## Metabolite changes in human HCT-116 colorectal cancer cells treated with the minor groove binder MGB30 for 24 hours

HCT-116 colorectal cancer cells were exposed for 24 hours to MGB30 and compared with untreated cells. MGB30 is a synthetic distamycin-like compound that binds reversibly in the DNA minor groove and is being explored as a colorectal cancer drug candidate. Polar metabolites were profiled by untargeted reversed-phase liquid chromatography–mass spectrometry in positive mode.

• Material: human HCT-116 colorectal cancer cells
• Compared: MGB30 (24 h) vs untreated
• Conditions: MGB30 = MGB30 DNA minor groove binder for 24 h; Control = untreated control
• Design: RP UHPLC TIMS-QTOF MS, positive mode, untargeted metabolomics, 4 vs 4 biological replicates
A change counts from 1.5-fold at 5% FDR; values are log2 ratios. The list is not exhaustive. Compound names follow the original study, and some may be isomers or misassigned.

Of 85 compounds compared, none was higher and 8 lower in “MGB30” than in “Control”.

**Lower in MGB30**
{"name": "Sphingosine", "log2_ratio": -1.7, "consistent_replicates": "4/4", "q": "4e-05"}
{"name": "Glucosamine 6-phosphate", "log2_ratio": -1.5, "consistent_replicates": "4/4", "q": 0.006}
{"name": "Nicotinic acid", "log2_ratio": -1.3, "consistent_replicates": "4/4", "q": 0.04}
{"name": "Guanosine", "log2_ratio": -1.2, "consistent_replicates": "4/4", "q": 0.006}
{"name": "Sphinganine", "log2_ratio": -1.1, "consistent_replicates": "4/4", "q": 0.002}
{"name": "Guanine", "log2_ratio": -1.1, "consistent_replicates": "4/4", "q": 0.01}
{"name": "Phosphocreatine", "log2_ratio": -1.1, "consistent_replicates": "4/4", "q": 0.005}
{"name": "Xanthine", "log2_ratio": -1.0, "consistent_replicates": "4/4", "q": 0.01}

All of the changed metabolites are lower after treatment. They include the sphingoid bases sphingosine and sphinganine, the purines guanosine, guanine and xanthine, as well as nicotinic acid, glucosamine 6-phosphate and phosphocreatine. Annotations rest on database matching of mass and fragment spectra.